## COMMD4 (COMM domain-containing protein 4), Bos taurus

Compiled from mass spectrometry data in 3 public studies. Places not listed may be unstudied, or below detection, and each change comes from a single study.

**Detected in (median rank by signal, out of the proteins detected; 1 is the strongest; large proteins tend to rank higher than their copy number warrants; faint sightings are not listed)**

  8-12 cell embryo  no. 870 of 1600 (1 study)
  kidney  no. 1800 of 5200 (1 study)
  arcuate nucleus  no. 2800 of 4300 (1 study)